Protein misato homolog 1 (Msto1) in Mus musculus

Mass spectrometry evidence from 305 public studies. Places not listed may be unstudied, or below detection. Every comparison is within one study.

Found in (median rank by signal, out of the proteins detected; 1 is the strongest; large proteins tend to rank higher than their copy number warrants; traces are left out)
* CGR8 cells: #680 of 6000 (1 study)
* cytotoxic T cells: #1000 of 6600 (5 studies, 620 to 2700)
* podocytes: #1200 of 7400 (1 study)
* B16-F10 cells: #1200 of 7400 (1 study)
* primary myoblasts: #1200 of 6000 (1 study)
* pluripotent stem cells: #1300 of 7000 (1 study)
* spermatocytes: #1400 of 7000 (1 study)
* testis: #1300 of 5200 (9 studies, middle half 1200 to 1400)
* embryo head: #1500 of 7400 (1 study)
* spermatogonia: #1400 of 5900 (2 studies, 1200 to 1600)
* B16 cells: #1400 of 5600 (1 study)
* BV-2 cells: #1500 of 6000 (5 studies, 1200 to 1900)
* embryonic stem cells: #1300 of 4900 (26 studies, middle half 1200 to 1600)
* splenic CD4+ T cells: #780 of 1700 (1 study)
* round spermatids: #1500 of 6100 (2 studies, 1300 to 1700)
* iKras PDAC cells: #1400 of 5100 (1 study)
* BMA3.1A7 cells: #1500 of 5500 (1 study)
* RAW264.7 cells: #1400 of 5100 (4 studies, 1100 to 2300)
* muscle stem cells: #1600 of 6900 (1 study)
* spinal cord neural stem cells: #1500 of 5400 (1 study)
* mini-oocytes: #1600 of 6000 (1 study)
* activated CD4+ T cells: #1400 of 4600 (2 studies, 1000 to 1800)
* RIL-175 cells: #890 of 1900 (1 study)
* sperm: #1300 of 4200 (3 studies, 830 to 1400)
* spinal cord macrophages: #1900 of 8400 (1 study)
* LM3 cells: #1600 of 5800 (1 study)
* immortalized macrophages: #1500 of 4900 (1 study)
* activated B cells: #1900 of 7800 (2 studies, 690 to 3100)
* embryo: #1700 of 5700 (1 study)
* immortalized bone marrow-derived macrophages: #1600 of 5100 (3 studies, 1200 to 1900)
* Pfa1 cells: #1500 of 4100 (1 study)
* retinal progenitor cells: #1600 of 4700 (1 study)
* blood progenitor cells: #2100 of 8300 (1 study)
* Hoxb8 progenitor cells: #1600 of 4800 (1 study)
* E0771 cells: #1800 of 6000 (1 study)
* midbrain: #1700 of 5100 (1 study)
* AML12 cells: #1800 of 5600 (2 studies, 1700 to 1900)
* embryonic fibroblasts: #1900 of 6400 (21 studies, middle half 1700 to 2200)
* Th2 cells: #2100 of 7200 (2 studies, 1900 to 2400)
* small cell lung cancer cells: #1900 of 5700 (1 study)
* bEnd.3 cells: #1900 of 5300 (2 studies, 1700 to 2000)
* neocortex: #1800 of 5100 (1 study)
* head: #2000 of 5800 (1 study)
* J774A.1 cells: #2000 of 5900 (1 study)
* lens fiber cells: #1300 of 2400 (1 study)
* neuroblastoma tumor: #2400 of 8200 (2 studies)
* Pfa1 embryonic fibroblasts: #1200 of 1900 (1 study)
* posterior presomitic mesoderm: #2300 of 7400 (1 study)
* anterior presomitic mesoderm: #2400 of 7500 (1 study)
* LLC cells: #2000 of 5500 (1 study)
* somites: #2400 of 7500 (1 study)
* MH22a cells: #2200 of 6300 (1 study)
* lung adenocarcinoma cells: #2100 of 5500 (1 study)
* Ba/F3 cells: #2000 of 5300 (2 studies, 2000 to 2100)
* pancreatic cancer cells: #2400 of 7100 (1 study)
* IMG microglial cells: #2500 of 7700 (2 studies, 2400 to 2600)
* GT1-7 cells: #1700 of 3700 (1 study)
* activated splenocytes: #2000 of 5000 (1 study)
* lymph node T cells: #2400 of 7000 (1 study)
* gastruloids: #2000 of 5000 (1 study)
* lung tumor-derived cells: #1300 of 2000 (1 study)
* ML-1 cells: #2400 of 7000 (1 study)
* MPC3 cells: #1500 of 2500 (1 study)
* lens: #1600 of 3100 (2 studies)
* MutuDC cells: #2400 of 6400 (1 study)
* retina: #2400 of 6500 (2 studies, 1100 to 3800)
* CD8+ T cells: #2400 of 6600 (13 studies, middle half 2000 to 3000)
* subcutaneous adipose tissue: #2800 of 8700 (1 study)
* visceral adipose tissue: #2800 of 8700 (1 study)
* pancreatic epithelial cells: #2200 of 5400 (1 study)
* Th17 cells: #2400 of 6000 (1 study)
* N9 microglia: #2400 of 6300 (1 study)
* pancreatic cancer organoids: #2200 of 5100 (1 study)
* microglia: #2700 of 7400 (3 studies, 1700 to 6000)
* NIH-3T3 cells: #2300 of 5300 (6 studies, 1700 to 3300)
* RAW264.7 cells (Mus musculus with Streptococcus suis): #1700 of 2800 (1 study)
* fibroblasts: #2600 of 6400 (2 studies, 2100 to 3000)
* preCFU-E bone marrow progenitors: #2100 of 4400 (1 study)
* skin fibroblasts: #2400 of 5400 (1 study)
* tenocytes: #2600 of 6200 (1 study)
* Hepa 1-6 cells: #2600 of 6100 (2 studies, 2400 to 2700)
* embryonic cerebral cortex: #2600 of 6200 (2 studies, 1900 to 3200)
* lung fibroblasts: #2800 of 7100 (1 study)
* lineage-negative bone marrow cells: #2100 of 4000 (1 study)
* brown adipose tissue: #3000 of 7900 (1 study)
* KPK cells: #2100 of 3700 (1 study)
* hepatoma cells: #3200 of 8600 (1 study)
* reprogrammed hepatocytes: #2200 of 3800 (1 study)
* NCU10K cells: #2100 of 3600 (1 study)
* cancer-associated fibroblasts: #2600 of 5500 (1 study)
* CLU177 cells: #2200 of 4100 (1 study)
* pericytes: #2500 of 5000 (1 study)
* C2C12 cells: #2800 of 6100 (2 studies, 2500 to 3100)
* mIMCD-3 cells: #2600 of 5100 (2 studies, 2300 to 2800)
* splenic red pulp macrophages: #2900 of 6400 (1 study)
* naive CD4+ T cells: #2400 of 4500 (1 study)
* full-grown oocytes: #2400 of 4200 (1 study)
* CD4+ T cells: #3100 of 7100 (5 studies, 2900 to 4700)
* NSC-34 cells: #2900 of 6300 (1 study)
* cardiac outflow tract: #2900 of 6200 (1 study)
* colon epithelial cells: #2900 of 6200 (2 studies, 1400 to 4400)
* neural stem cells: #2300 of 4000 (3 studies, 1900 to 2900)
* primary neurons: #3500 of 9200 (1 study)
* cortical neurons (Mus musculus with West Nile virus): #2600 of 4800 (1 study)
* cortical astrocytes: #3000 of 6500 (1 study)
* preMegE bone marrow progenitors: #2500 of 4200 (1 study)
* intestinal organoids: #2800 of 5300 (2 studies, 2600 to 3000)
* hippocampal neurons: #3300 of 7300 (2 studies, 2600 to 3900)
* ovary: #3200 of 6900 (2 studies, 2500 to 3900)
* T cells: #3200 of 6800 (2 studies, 2600 to 3700)
* Neuro-2a cells: #3300 of 7200 (2 studies, 2400 to 4200)
* B cells: #3300 of 7200 (2 studies, 1900 to 4700)
* mast cells: #3200 of 6600 (1 study)
* thalamus: #3700 of 8800 (1 study)
* kidney medullary cells: #2600 of 4200 (1 study)
* heart: #3200 of 6500 (2 studies, 1900 to 4600)
* MEF cells: #2900 of 5100 (1 study)
* AML cells: #3100 of 5600 (1 study)
* cortical neurons: #3200 of 6000 (5 studies, 2200 to 4100)
* γδT17 cells: #3200 of 6100 (1 study)
* KP-1 cells: #2500 of 3600 (1 study)
* dorsal root ganglion: #3900 of 8800 (2 studies, 3700 to 4200)
* hypothalamus: #3500 of 6700 (4 studies, 3400 to 3700)
* intestine: #2900 of 4500 (1 study)
* calvarial osteoblasts: #3100 of 4800 (1 study)
* cerebral cortex: #3700 of 7000 (3 studies, 3300 to 4100)
* bone marrow-derived macrophages: #3600 of 6300 (6 studies, 2700 to 4500)
* MIN6 cells: #4200 of 8300 (1 study)
* glomeruli: #4500 of 9700 (1 study)
* sciatic nerve: #3900 of 7000 (3 studies, 3300 to 4700)
* brain: #3900 of 6900 (11 studies, middle half 3200 to 4200)
* hematopoietic progenitor cells: #3800 of 6600 (1 study)
* spinal cord stem cell cultures: #3300 of 4900 (1 study)
* pancreas: #4200 of 7900 (1 study)
* diaphragm: #3900 of 6100 (1 study)
* bone marrow inflammatory monocytes: #4000 of 6700 (1 study)
* lung tumor: #3700 of 5500 (1 study)
* thymus: #4500 of 7900 (2 studies, 4400 to 4500)
* cortex: #4100 of 6700 (1 study)
* preosteoclasts: #3800 of 5600 (1 study)
* cerebellum: #4100 of 6500 (2 studies, 3800 to 4500)
* spleen: #4600 of 8200 (6 studies, 3900 to 5100)
* hippocampus: #4300 of 7000 (8 studies, middle half 3700 to 4700)
* glomerulus: #4100 of 6300 (1 study)
* subcutaneous white adipose tissue: #4500 of 6900 (2 studies, 3600 to 5400)
* kidney tubules: #4400 of 6600 (1 study)
* pancreatic islets: #5000 of 8500 (2 studies, 4200 to 5800)
* striatum: #4800 of 7800 (3 studies, 2000 to 4900)
* liver: #4700 of 7200 (16 studies, middle half 3900 to 5300)
* lung: #4600 of 7000 (5 studies, 3000 to 6100)
* stomach: #5000 of 8000 (2 studies, 4900 to 5100)
* kidney: #5200 of 8100 (4 studies, 4100 to 5900)
* kidney glomerulus: #5400 of 8800 (1 study)
* thoracic aorta: #5200 of 7900 (1 study)

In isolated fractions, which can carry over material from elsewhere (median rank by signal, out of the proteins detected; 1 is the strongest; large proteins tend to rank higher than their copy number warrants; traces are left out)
* brain endothelial cells, extracellular vesicles: #140 of 4900 (1 study)
* M1 myeloid leukemia cells, cell surface: #180 of 800 (1 study)
* bone marrow, membranes: #860 of 8900 (1 study)
* bone marrow, cytoplasm: #1200 of 7300 (1 study)
* stem cells, chromatin: #1100 of 4300 (1 study)
* embryonic stem cells, nucleus: #1100 of 4200 (1 study)

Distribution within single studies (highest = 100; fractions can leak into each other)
* BV-2 cells 100, cultured microglia 7, microglia 3
* dorsal root ganglion 100, sciatic nerve 81, dorsal spinal cord 59, paw skin 40
* fractions of neural stem cells: cytosol 100, whole 91, nucleus 26
* fractions of 4T1 cells: small extracellular vesicles 100, large extracellular vesicles 86, blebbisomes 43, 2800 g pellet 33

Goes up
* LPS + IL-4 stimulation vs naive — primary B cells from mouse lymph nodes, activated in culture — 5.8x (n=3)
* activated vs naive — primary B cells from mouse lymph nodes — 5.1x (n=3)
* LPS and IL-4 (24 h) vs naive — CD19+ B cells sorted from lymph nodes of adult C57BL/6 mice — 3x (n=3)
* anti-CD40 + IL-4 (40 h) vs naive — B cells purified from lymph nodes of adult C57BL/6 mice — 3.2x (n=3)
* anti-IgM (40 h) vs naive — B cells purified from lymph nodes of adult C57BL/6 mice — 4.2x (n=3)
* anti-IgM + anti-CD40 (40 h) vs naive — B cells purified from lymph nodes of adult C57BL/6 mice — 4.5x (n=3)
* anti-IgM + anti-CD40 + IL-4 (40 h) vs naive — B cells purified from lymph nodes of adult C57BL/6 mice — 4.1x (n=3)
* anti-IgM + IL-4 (40 h) vs naive — B cells purified from lymph nodes of adult C57BL/6 mice — 4.1x (n=3)
* leukemia with heterozygous mutant IL7R vs control pro/pre-B cells — sorted CD45-intermediate B220-intermediate IgM-negative pro- and pre-B cell precursors from bone marrow of mice — 2.3x (n=3)
* CD3/CD28 stimulation for 48 h vs not stimulated, Foxk1 knockout — CD8+ T cells from wild-type mice — 2x (n=4)
* day 3 vs day 0 of reprogramming, wild-type — mouse embryonic fibroblasts and early iPSC colonies during reprogramming with Yamanaka factors — 1.6x (n=3)
* day 3 vs day 0 of reprogramming, CYLD-deficient — mouse embryonic fibroblasts and early iPSC colonies during reprogramming with Yamanaka factors — 1.8x (n=3)
* epiblast-like stem cells (72 h) vs 2iL ground state — mouse E14Tg2a embryonic stem cells — 1.5x (n=3)
* heterozygous Chchd10 mutant knock-in vs wild type — heart tissue of mice — 1.7x (n=4)
* ethanol vs untreated, in wild-type cells — mouse kidney medullary (KM) cells — 2.8x (n=3)
* ethanol vs untreated, in Bbs4 knockout cells — mouse kidney medullary (KM) cells — 4.7x (n=3)
* Slc33a1 knockout with empty vector vs Slc33a1 cDNA add-back — Slc33a1 knockout KPK mouse lung cancer cells — 1.3x (n=3)
* hepatocyte Tsc1 knockout with RagA GTP vs wild type — livers of adult female mice after 24 h fasting — 1.4x (n=4)
* liver-specific Lonp1 knockout vs wild type — liver of mice — 1.7x (n=3)
* 4F mini-oocytes (day 21) vs in vivo fully grown oocytes — oocyte-like cells (mini-oocytes) induced in culture from mouse embryonic stem cells vs fully grown oocytes collected from ovaries of mice — 2.9x (n=3)
* 8F mini-oocytes (day 21) vs in vivo fully grown oocytes — oocyte-like cells (mini-oocytes) induced in culture from mouse embryonic stem cells vs fully grown oocytes collected from ovaries of mice — 2.8x (n=3)
* valinomycin with oleic acid vs valinomycin alone — mouse NIH-3T3 fibroblasts — 1.6x (n=3)

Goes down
* Myc knockout vs control — splenic follicular B cells from mice, sorted and activated in culture with anti-IgM and IL-4 for 24 h — 1.6x (n=3)
* rapamycin vs no rapamycin, both with anti-IgM + anti-CD40 + IL-4 — primary B cells from mouse lymph nodes, activated in culture — 1.5x (n=3)
* 4 weeks vs 1 week of age — brain of C57BL/6J mice — 1.8x (n=9)
* ZNG1 mutant vs wild type, both with Beng50 — cultured mouse cells with mutant ZNG1 vs cultured mouse cells with wild-type ZNG1 — 1.8x (n=4)
* CYLD-deficient vs wild-type, day 4 of reprogramming — mouse embryonic fibroblasts and early iPSC colonies during reprogramming with Yamanaka factors — 1.6x (n=3)
* 6-AN/Cys@ZIF-8 (24 h) vs untreated — mouse Hepa1-6 hepatoma cells — 1.7x (n=4)
* day 4 neutrophils vs day 0 progenitors, control cells — neutrophils differentiated from mouse Hoxb8 cells for 4 days vs mouse Hoxb8 cell-derived progenitors, before differentiation — 24x (n=3)
* differentiated enterocyte-like state (Wnt inhibition with IWP-2) vs crypt-like state (Wnt stimulation with CHIR99021) — mini-gut organoids grown from mouse Lgr5+ intestinal stem cells in Matrigel — 1.9x (n=3)
* differentiated (Wnt inhibition, IWP-2) vs crypt-like (Wnt stimulation, CHIR99021) — mini-gut organoids grown in Matrigel from mouse Lgr5+ intestinal stem cells — 2.1x (n=3)
* 4 weeks vs 1 week of age — kidney of C57BL/6J mice — 1.8x (n=10)
* postnatal day 1 vs embryonic day 15.5, wild type — whole lenses of postnatal day 1 C57BL/6J mice vs whole lenses of embryonic day 15.5 C57BL/6J mice — 1.3x (n=3)
* osmotic stress (sucrose 450 mosm/L, 24 h) vs control medium, both Bpgm knockdown — mouse embryonic fibroblast (MEF) cells — 1.6x (n=5)
* tirapazamine-resistant subline (kept in 5 µM tirapazamine) vs parental line — mouse MH22a hepatoma cells — 1.4x (n=3)
* cycloheximide vs control — mouse NIH/3T3 fibroblasts — 3.6x (n=4)
* postnatal day 15 vs day 10 — oocytes isolated from mouse ovaries — 3.2x (n=6)
* Pkp2 conditional knockout vs control — right ventricle of mice — 1.3x (n=5)
* fluvastatin pre-treatment vs none, both LPS + IL-4 in cholesterol-free medium — splenic B cells from adult C57BL/6J mice — 1.6x (n=4)
* Mov10l1 conditional knockout vs littermate control — testes of adult mice — 1.5x (n=5)

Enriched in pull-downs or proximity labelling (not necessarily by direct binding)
* ATG7(2) pull-down vs empty vector pull-down — anti-FLAG pull-downs from Atg7 knockout mouse embryonic fibroblasts — 2.6x (n=3)
* BirA*-LSD1 pull-down vs BirA*-NLS, before retinoic acid — streptavidin pull-downs from mouse embryonic stem cells stably expressing BirA* fusion proteins — 2.1x (n=4)
* BirA*-LSD1 pull-down vs BirA*-NLS, retinoic acid for 24 h — streptavidin pull-downs from mouse embryonic stem cells stably expressing BirA* fusion proteins — 2.3x (n=4)

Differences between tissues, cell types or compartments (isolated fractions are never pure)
* dorsal spinal cord vs dorsal root ganglia — Mus musculus — 1.7x lower (n=6)
* nucleus vs whole cell input — mouse neural stem cells — 3.3x lower (n=4)
* nucleus vs cytosol — mouse neural stem cells — 3.6x lower (n=4)